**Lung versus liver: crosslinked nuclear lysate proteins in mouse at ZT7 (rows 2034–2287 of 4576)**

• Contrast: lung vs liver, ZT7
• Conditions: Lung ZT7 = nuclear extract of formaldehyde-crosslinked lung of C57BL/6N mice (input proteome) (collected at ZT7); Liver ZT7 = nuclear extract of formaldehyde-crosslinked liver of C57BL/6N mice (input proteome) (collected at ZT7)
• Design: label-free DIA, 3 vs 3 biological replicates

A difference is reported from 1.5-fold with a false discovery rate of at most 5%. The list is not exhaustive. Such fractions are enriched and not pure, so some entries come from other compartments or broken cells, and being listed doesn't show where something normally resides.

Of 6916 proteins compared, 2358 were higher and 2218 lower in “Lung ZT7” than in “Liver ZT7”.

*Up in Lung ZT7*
• Fam89b (Leucine repeat adapter protein 25) [Q9QUI1]; 4.4×
• Slc12a4 (Solute carrier family 12 member 4) [Q9JIS8]; 4.4×
• Cdh11 (Cadherin-11) [P55288]; 4.4×
• Emilin1 (EMILIN-1) [Q99K41]; 4.4×
• Dync1li2 (Cytoplasmic dynein 1 light intermediate chain 2) [Q6PDL0]; 4.4×
• Pzp (Pregnancy zone protein) [Q61838]; 4.4×
• Mpp7 (MAGUK p55 subfamily member 7) [Q8BVD5]; 4.4×
• Fbln2 (Fibulin-2) [P37889]; 4.4×
• Ncstn (Nicastrin) [P57716]; 4.4×
• Serpind1 (Heparin cofactor 2) [P49182]; 4.4×
• Lrch1 (Leucine-rich repeat and calponin homology domain-containing protein 1) [P62046]; 4.4×
• Add3 (Gamma-adducin) [Q9QYB5]; 4.4×
• Stx6 (Syntaxin-6) [Q9JKK1]; 4.3×
• Acot2 (Acyl-coenzyme A thioesterase 2, mitochondrial) [Q9QYR9]; 4.3×
• Glod4 (Glyoxalase domain-containing protein 4) [Q9CPV4]; 4.3×
• Cyp2u1 (Cytochrome P450 2U1) [Q9CX98]; 4.3×
• Gbp2 (Guanylate-binding protein 2) [Q9Z0E6]; 4.3×
• Prkd2 (Serine/threonine-protein kinase D2) [Q8BZ03]; 4.3×
• Myl12b (Myosin regulatory light chain 12B) [Q3THE2]; 4.3×
• Gars1 (Glycine--tRNA ligase) [Q9CZD3]; 4.3×
• Ywhae (14-3-3 protein epsilon) [P62259]; 4.3×
• Ptpre (Receptor-type tyrosine-protein phosphatase epsilon) [P49446]; 4.3×
• Wdr1 (WD repeat-containing protein 1) [O88342]; 4.3×
• Sh3glb1 (Endophilin-B1) [Q9JK48]; 4.3×
• Wwtr1 (WW domain-containing transcription regulator protein 1) [Q9EPK5]; 4.3×
• Cst3 (Cystatin-C) [P21460]; 4.3×
• Gna11 (Guanine nucleotide-binding protein subunit alpha-11) [P21278]; 4.3×
• Hspa4 (Heat shock 70 kDa protein 4) [Q61316]; 4.3×
• Cdkn2c (Cyclin-dependent kinase 4 inhibitor C) [Q60772]; 4.3×
• Tns3 (Tensin-3) [Q5SSZ5]; 4.3×
• Hba-a1 (Isoform of P01942, Alpha globin 1) [Q91VB8]; 4.3×
• Ptprj (Receptor-type tyrosine-protein phosphatase eta) [Q64455]; 4.3×
• Stom (Stomatin) [P54116]; 4.3×
• Acap2 (Arf-GAP with coiled-coil, ANK repeat and PH domain-containing protein 2) [Q6ZQK5]; 4.3×
• Rps6ka3 (Ribosomal protein S6 kinase alpha-3) [P18654]; 4.2×
• Macf1 (Microtubule-actin cross-linking factor 1, isoforms 1/2/3/4) [Q9QXZ0]; 4.2×
• Npr1 (Atrial natriuretic peptide receptor 1) [P18293]; 4.2×
• Pafah1b2 (Platelet-activating factor acetylhydrolase IB subunit alpha2) [Q61206]; 4.2×
• Abr (Active breakpoint cluster region-related protein) [Q5SSL4]; 4.2×
• Erp29 (Endoplasmic reticulum resident protein 29) [P57759]; 4.2×
• Frmd8 (FERM domain-containing protein 8) [Q3UFK8]; 4.2×
• Ccdc90b (Coiled-coil domain-containing protein 90B, mitochondrial) [Q8C3X2]; 4.2×
• Ptpn11 (Tyrosine-protein phosphatase non-receptor type 11) [P35235]; 4.2×
• Lzic (Protein LZIC) [Q8K3C3]; 4.2×
• Xpnpep1 (Xaa-Pro aminopeptidase 1) [Q6P1B1]; 4.2×
• Septin11 (Septin-11) [Q8C1B7]; 4.2×
• Skap2 (Src kinase-associated phosphoprotein 2) [Q3UND0]; 4.2×
• Fnbp1l (Formin-binding protein 1-like) [Q8K012]; 4.2×
• Ptprc (Receptor-type tyrosine-protein phosphatase C) [P06800]; 4.2×
• Hdhd2 (Haloacid dehalogenase-like hydrolase domain-containing protein 2) [Q3UGR5]; 4.1×
• Blvrb (Flavin reductase (NADPH)) [Q923D2]; 4.1×
• Plcb1 (1-phosphatidylinositol 4,5-bisphosphate phosphodiesterase beta-1) [Q9Z1B3]; 4.1×
• Lamc2 (Laminin subunit gamma-2) [Q61092]; 4.1×
• Rab35 (Ras-related protein Rab-35) [Q6PHN9]; 4.1×
• Kif13a (Kinesin-like protein KIF13A) [Q9EQW7]; 4.1×
• Mid2 (Probable E3 ubiquitin-protein ligase MID2) [Q9QUS6]; 4.1×
• Gbp9 (Guanylate-binding protein 9) [Q8BTS3]; 4.1×
• Atp2c1 (Calcium-transporting ATPase type 2C member 1) [Q80XR2]; 4.1×
• Rtn3 (Reticulon-3) [Q9ES97]; 4.1×
• Dhrs11 (Dehydrogenase/reductase SDR family member 11) [Q3U0B3]; 4.1×
• Arl2 (ADP-ribosylation factor-like protein 2) [Q9D0J4]; 4.1×
• Bad (Bcl2-associated agonist of cell death) [Q61337]; 4.1×
• Map4 (Microtubule-associated protein 4) [P27546]; 4.1×
• Lamtor1 (Ragulator complex protein LAMTOR1) [Q9CQ22]; 4.1×
• Ppp2r2a (Serine/threonine-protein phosphatase 2A 55 kDa regulatory subunit B alpha isoform) [Q6P1F6]; 4.1×
• Calm3 (Calmodulin-3) [P0DP28]; 4.1×
• Rtkn (Rhotekin) [Q8C6B2]; 4.1×
• Ndufv3 (Isoform of Q8BK30, NADH dehydrogenase [ubiquinone] flavoprotein 3, mitochondrial) [Q3U422]; 4.1×
• Rock2 (Rho-associated protein kinase 2) [P70336]; 4.1×
• Brk1 (Protein BRICK1) [Q91VR8]; 4×
• Kdr (Vascular endothelial growth factor receptor 2) [P35918]; 4×
• Alcam (CD166 antigen) [Q61490]; 4×
• Lamtor4 (Ragulator complex protein LAMTOR4) [Q8CF66]; 4×
• Cygb (Cytoglobin) [Q9CX80]; 4×
• Gnas (Guanine nucleotide-binding protein G(s) subunit alpha isoforms short) [P63094]; 4×
• Ikbip (Inhibitor of nuclear factor kappa-B kinase-interacting protein) [Q9DBZ1]; 4×
• S100a16 (Protein S100-A16) [Q9D708]; 4×
• Nudt2 (Bis(5'-nucleosyl)-tetraphosphatase [asymmetrical]) [P56380]; 4×
• Gnai3 (Guanine nucleotide-binding protein G(i) subunit alpha-3) [Q9DC51]; 4×
• Gabarapl2 (Gamma-aminobutyric acid receptor-associated protein-like 2) [P60521]; 4×
• Git1 (ARF GTPase-activating protein GIT1) [Q68FF6]; 4×
• Snap23 (Synaptosomal-associated protein 23) [O09044]; 4×
• Arhgap45 (Rho GTPase-activating protein 45) [Q3TBD2]; 4×
• Plxna4 (Plexin-A4) [Q80UG2]; 4×
• Ctps1 (CTP synthase 1) [P70698]; 4×
• Clu (Clusterin) [Q06890]; 4×
• Dock6 (Dedicator of cytokinesis protein 6) [Q8VDR9]; 4×
• Lama2 (Laminin subunit alpha-2) [Q60675]; 4×
• Nap1l1 (Nucleosome assembly protein 1-like 1) [P28656]; 4×
• Tacc2 (Isoform of Q9JJG0, Transforming, acidic coiled-coil containing protein 2) [A0A140LHH8]; 4×
• Dlgap4 (Disks large-associated protein 4) [B1AZP2]; 4×
• Tuba8 (Tubulin alpha-8 chain) [Q9JJZ2]; 4×
• Rhoc (Rho-related GTP-binding protein RhoC) [Q62159]; 4×
• Extl3 (Exostosin-like 3) [Q9WVL6]; 4×
• Dguok (Deoxyguanosine kinase, mitochondrial) [Q9QX60]; 4×
• Naalad2 (N-acetylated-alpha-linked acidic dipeptidase 2) [Q9CZR2]; 4×
• Trip10 (Cdc42-interacting protein 4) [Q8CJ53]; 3.9×
• Bles03 (UPF0696 protein C11orf68 homolog) [Q8VD62]; 3.9×
• Lamtor3 (Ragulator complex protein LAMTOR3) [O88653]; 3.9×
• Dapk3 (Death-associated protein kinase 3) [O54784]; 3.9×
• Fermt2 (Fermitin family homolog 2) [Q8CIB5]; 3.9×
• Pals1 (Protein PALS1) [Q9JLB2]; 3.9×
• Arhgap25 (Rho GTPase-activating protein 25) [Q8BYW1]; 3.9×
• Lifr (Leukemia inhibitory factor receptor) [P42703]; 3.9×
• Map3k20 (Mitogen-activated protein kinase kinase kinase 20) [Q9ESL4]; 3.9×
• Atp6v1a (V-type proton ATPase catalytic subunit A) [P50516]; 3.9×
• Erg (Transcriptional regulator ERG) [P81270]; 3.9×
• Caskin2 (Caskin-2) [Q8VHK1]; 3.9×
• Cfap418 (Cilia- and flagella-associated protein 418) [Q3UJP5]; 3.9×
• Gmpr (GMP reductase 1) [Q9DCZ1]; 3.9×
• Lmtk2 (Serine/threonine-protein kinase LMTK2) [Q3TYD6]; 3.9×
• Rab4b (Ras-related protein Rab-4B) [Q91ZR1]; 3.9×
• Pitpna (Phosphatidylinositol transfer protein alpha isoform) [P53810]; 3.9×
• Ppp2ca (Serine/threonine-protein phosphatase 2A catalytic subunit alpha isoform) [P63330]; 3.9×
• Mapk1 (Mitogen-activated protein kinase 1) [P63085]; 3.9×
• Map1s (Microtubule-associated protein 1S) [Q8C052]; 3.9×
• Tmed3 (Transmembrane emp24 domain-containing protein 3) [Q78IS1]; 3.9×
• F2 (Prothrombin) [P19221]; 3.9×
• Ube2e3 (Ubiquitin-conjugating enzyme E2 E3) [P52483]; 3.9×
• Gpr107 (Protein GPR107) [Q8BUV8]; 3.9×
• Cstb (Cystatin-B) [Q62426]; 3.8×
• Aida (Axin interactor, dorsalization-associated protein) [Q8C4Q6]; 3.8×
• Wipf3 (WAS/WASL-interacting protein family member 3) [P0C7L0]; 3.8×
• Nfat5 (Nuclear factor of activated T-cells 5) [Q9WV30]; 3.8×
• Anp32e (Acidic leucine-rich nuclear phosphoprotein 32 family member E) [P97822]; 3.8×
• Mgst3 (Glutathione S-transferase 3, mitochondrial) [Q9CPU4]; 3.8×
• Epb41l1 (Band 4.1-like protein 1) [Q9Z2H5]; 3.8×

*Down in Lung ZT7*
• Tmco1 (Calcium load-activated calcium channel) [Q921L3]; 3.2×
• Plekha8 (Pleckstrin homology domain-containing family A member 8) [Q80W71]; 3.2×
• Pnkd (Probable thioesterase PNKD) [Q69ZP3]; 3.2×
• Htatip2 (Protein HTATIP2) [Q9Z2G9]; 3.2×
• Fip1l1 (Pre-mRNA 3'-end-processing factor FIP1) [Q9D824]; 3.2×
• Mrm2 (rRNA methyltransferase 2, mitochondrial) [Q9CPY0]; 3.2×
• Gpt2 (Alanine aminotransferase 2) [Q8BGT5]; 3.2×
• Pde2a (cGMP-dependent 3',5'-cyclic phosphodiesterase) [Q922S4]; 3.2×
• Ints12 (Integrator complex subunit 12) [Q9D168]; 3.2×
• Rplp2 (Large ribosomal subunit protein P2) [P99027]; 3.1×
• Pacsin3 (Protein kinase C and casein kinase II substrate protein 3) [Q99JB8]; 3.1×
• Mrpl54 (Large ribosomal subunit protein mL54) [Q9CPW3]; 3.1×
• Shfl (Shiftless antiviral inhibitor of ribosomal frameshifting protein homolog) [Q8CAK3]; 3.1×
• Sptbn5 (Spectrin beta, non-erythrocytic 5) [A0A571BF02]; 3.1×
• Guf1 (Translation factor Guf1, mitochondrial) [Q8C3X4]; 3.1×
• Dap (Death-associated protein 1) [Q91XC8]; 3.1×
• Drg1 (Developmentally-regulated GTP-binding protein 1) [P32233]; 3.1×
• Rbbp6 (E3 ubiquitin-protein ligase RBBP6) [P97868]; 3.1×
• Pgghg (Protein-glucosylgalactosylhydroxylysine glucosidase) [Q8BP56]; 3.1×
• Mrpl27 (Large ribosomal subunit protein bL27m) [Q99N92]; 3.1×
• Stard5 (StAR-related lipid transfer protein 5) [Q9EPQ7]; 3.1×
• Rtn4ip1 (NAD(P)H oxidoreductase RTN4IP1, mitochondrial) [Q924D0]; 3.1×
• Fdps (Farnesyl pyrophosphate synthase) [Q920E5]; 3.1×
• Bclaf1 (Bcl-2-associated transcription factor 1) [Q8K019]; 3.1×
• Rsrc1 (Serine/Arginine-related protein 53) [Q9DBU6]; 3.1×
• Dusp12 (Dual specificity protein phosphatase 12) [Q9D0T2]; 3.1×
• Arglu1 (Arginine and glutamate-rich protein 1) [Q3UL36]; 3.1×
• Ugdh (UDP-glucose 6-dehydrogenase) [O70475]; 3.1×
• Mphosph8 (M-phase phosphoprotein 8) [Q3TYA6]; 3.1×
• Nhp2 (H/ACA ribonucleoprotein complex subunit 2) [Q9CRB2]; 3.1×
• Rpn1 (Dolichyl-diphosphooligosaccharide--protein glycosyltransferase subunit 1) [Q91YQ5]; 3.1×
• Mtrfr (Mitochondrial translation release factor in rescue) [Q80VP5]; 3.1×
• Nup210 (Nuclear pore membrane glycoprotein 210) [Q9QY81]; 3.1×
• Ak2 (Adenylate kinase 2, mitochondrial) [Q9WTP6]; 3.1×
• Etfrf1 (Electron transfer flavoprotein regulatory factor 1) [Q91V16]; 3.1×
• Chchd1 (Small ribosomal subunit protein mS37) [Q9CQA6]; 3.1×
• Srr (Serine racemase) [Q9QZX7]; 3.1×
• Znf219 (Zinc finger protein 219) [Q6IQX8]; 3×
• Slirp (SRA stem-loop-interacting RNA-binding protein, mitochondrial) [Q9D8T7]; 3×
• Bag4 (BAG family molecular chaperone regulator 4) [Q8CI61]; 3×
• Smu1 (WD40 repeat-containing protein SMU1) [Q3UKJ7]; 3×
• Mtif3 (Translation initiation factor IF-3, mitochondrial) [Q9CZD5]; 3×
• Riox1 (Ribosomal oxygenase 1) [Q9JJF3]; 3×
• Zfyve1 (Zinc finger FYVE domain-containing protein 1) [Q810J8]; 3×
• Prpf40a (Pre-mRNA-processing factor 40 homolog A) [Q9R1C7]; 3×
• Mfap1a/Mfap1b (Microfibrillar-associated protein 1A) [C0HKD8]; 3×
• Kif21a (Kinesin-like protein KIF21A) [Q9QXL2]; 3×
• Xrcc1 (DNA repair protein XRCC1) [Q60596]; 3×
• Coq6 (Ubiquinone biosynthesis monooxygenase COQ6, mitochondrial) [Q8R1S0]; 3×
• Pck1 (Phosphoenolpyruvate carboxykinase, cytosolic [GTP]) [Q9Z2V4]; 3×
• Gale (UDP-glucose 4-epimerase) [Q8R059]; 3×
• Mrps18c (Small ribosomal subunit protein bS18m) [Q8R2L5]; 3×
• Mrpl4 (Large ribosomal subunit protein uL4m) [Q9DCU6]; 3×
• Snw1 (SNW domain-containing protein 1) [Q9CSN1]; 3×
• Pes1 (Pescadillo homolog) [Q9EQ61]; 3×
• Znf800 (Zinc finger protein 800) [Q0VEE6]; 3×
• Dnaja1 (DnaJ homolog subfamily A member 1) [P63037]; 3×
• Chchd7 (Coiled-coil-helix-coiled-coil-helix domain-containing protein 7) [Q8K2Q5]; 3×
• Ang (Angiogenin) [P21570]; 3×
• Pdcd4 (Programmed cell death protein 4) [Q61823]; 3×
• Tmem38b (Trimeric intracellular cation channel type B) [Q9DAV9]; 3×
• Emc3 (ER membrane protein complex subunit 3) [Q99KI3]; 3×
• Txndc15 (Thioredoxin domain-containing protein 15) [Q6P6J9]; 3×
• Mrps26 (Small ribosomal subunit protein mS26) [Q80ZS3]; 3×
• Las1l (Ribosomal biogenesis protein LAS1L) [A2BE28]; 3×
• Xpot (Exportin-T) [Q9CRT8]; 3×
• Mphosph6 (M-phase phosphoprotein 6) [Q9D1Q1]; 3×
• Preb (Guanine nucleotide-exchange factor SEC12) [Q9WUQ2]; 3×
• Eif3h (Eukaryotic translation initiation factor 3 subunit H) [Q91WK2]; 3×
• Znrf2 (E3 ubiquitin-protein ligase ZNRF2) [Q71FD5]; 3×
• Med8 (Mediator of RNA polymerase II transcription subunit 8) [Q9D7W5]; 3×
• Dhx16 (RNA helicase) [G3X8X0]; 3×
• Srsf5 (Serine/arginine-rich splicing factor 5) [O35326]; 3×
• Gprin3 (G protein-regulated inducer of neurite outgrowth 3) [Q8BWS5]; 2.9×
• Plekha7 (Pleckstrin homology domain-containing family A member 7) [Q3UIL6]; 2.9×
• Ranbp2 (E3 SUMO-protein ligase RanBP2) [Q9ERU9]; 2.9×
• Trpv4 (Transient receptor potential cation channel subfamily V member 4) [Q9EPK8]; 2.9×
• Rpsa (Small ribosomal subunit protein uS2) [P14206]; 2.9×
• Mvk (Mevalonate kinase) [Q9R008]; 2.9×
• Dad1 (Dolichyl-diphosphooligosaccharide--protein glycosyltransferase subunit DAD1) [P61804]; 2.9×
• Acin1 (Apoptotic chromatin condensation inducer in the nucleus) [Q9JIX8]; 2.9×
• Paxbp1 (PAX3- and PAX7-binding protein 1) [P58501]; 2.9×
• Nop9 (Nucleolar protein 9) [Q8BMC4]; 2.9×
• Fam104a (Family with sequence similarity 104, member A) [A2A6P4]; 2.9×
• Ltn1 (E3 ubiquitin-protein ligase listerin) [Q6A009]; 2.9×
• Lypla1 (Acyl-protein thioesterase 1) [P97823]; 2.9×
• Ccdc124 (Coiled-coil domain-containing protein 124) [Q9D8X2]; 2.9×
• Hook1 (Protein Hook homolog 1) [Q8BIL5]; 2.9×
• Mrps23 (Small ribosomal subunit protein mS23) [Q8VE22]; 2.9×
• Tfip11 (Tuftelin-interacting protein 11) [Q9ERA6]; 2.9×
• Tbrg4 (FAST kinase domain-containing protein 4) [Q91YM4]; 2.9×
• Cryzl2 (Quinone oxidoreductase-like protein 2) [Q3UNZ8]; 2.9×
• Srrm2 (Serine/arginine repetitive matrix protein 2) [Q8BTI8]; 2.9×
• Zfand1 (AN1-type zinc finger protein 1) [Q8BFR6]; 2.9×
• Snrpd1 (Small nuclear ribonucleoprotein Sm D1) [P62315]; 2.9×
• Chtop (Chromatin target of PRMT1 protein) [Q9CY57]; 2.9×
• Atp5mk (ATP synthase F(0) complex subunit k, mitochondrial) [Q78IK2]; 2.9×
• Eif2s2 (Eukaryotic translation initiation factor 2 subunit 2) [Q99L45]; 2.9×
• Larp4b (La-related protein 4B) [Q6A0A2]; 2.9×
• Acot4 (Peroxisomal succinyl-coenzyme A thioesterase) [Q8BWN8]; 2.9×
• Ebna1bp2 (Probable rRNA-processing protein EBP2) [Q9D903]; 2.9×
• Ncln (BOS complex subunit NCLN) [Q8VCM8]; 2.9×
• Edf1 (Endothelial differentiation-related factor 1) [Q9JMG1]; 2.9×
• Znf330 (Zinc finger protein 330) [Q922H9]; 2.9×
• Zrsr2-ps1 (U2 small nuclear ribonucleoprotein auxiliary factor 35 kDa subunit-related protein 2-like) [Q64707]; 2.9×
• U2surp (U2 snRNP-associated SURP motif-containing protein) [Q6NV83]; 2.9×
• Srp14 (Signal recognition particle 14 kDa protein) [P16254]; 2.9×
• Fam136a (Protein FAM136A) [Q9CR98]; 2.9×
• Snrnp200 (U5 small nuclear ribonucleoprotein 200 kDa helicase) [Q6P4T2]; 2.9×
• Man1a1 (Mannosyl-oligosaccharide 1,2-alpha-mannosidase IA) [P45700]; 2.9×
• Acsf3 (Malonate--CoA ligase ACSF3, mitochondrial) [Q3URE1]; 2.9×
• Eif4g1 (Eukaryotic translation initiation factor 4 gamma 1) [Q6NZJ6]; 2.9×
• Ik (Protein Red) [Q9Z1M8]; 2.9×
• Lss (Lanosterol synthase) [Q8BLN5]; 2.9×
• Pym1 (Partner of Y14 and mago) [Q8CHP5]; 2.9×
• Rpn2 (Dolichyl-diphosphooligosaccharide--protein glycosyltransferase subunit 2) [Q9DBG6]; 2.9×
• Rps19 (Small ribosomal subunit protein eS19) [Q9CZX8]; 2.9×
• Clp1 (Polyribonucleotide 5'-hydroxyl-kinase Clp1) [Q99LI9]; 2.9×
• Eef1g (Elongation factor 1-gamma) [Q9D8N0]; 2.9×
• Mccc2 (Methylcrotonoyl-CoA carboxylase beta chain, mitochondrial) [Q3ULD5]; 2.9×
• Aldh5a1 (Succinate-semialdehyde dehydrogenase, mitochondrial) [Q8BWF0]; 2.9×
• Lig3 (DNA ligase 3) [P97386]; 2.8×
• Rack1 (Small ribosomal subunit protein RACK1) [P68040]; 2.8×
• Dnttip2 (Deoxynucleotidyltransferase terminal-interacting protein 2) [Q8R2M2]; 2.8×
• Zc3h11a (Zinc finger CCCH domain-containing protein 11A) [Q6NZF1]; 2.8×
• Ints1 (Integrator complex subunit 1) [Q6P4S8]; 2.8×
• Srsf9 (Serine/arginine-rich splicing factor 9) [Q9D0B0]; 2.8×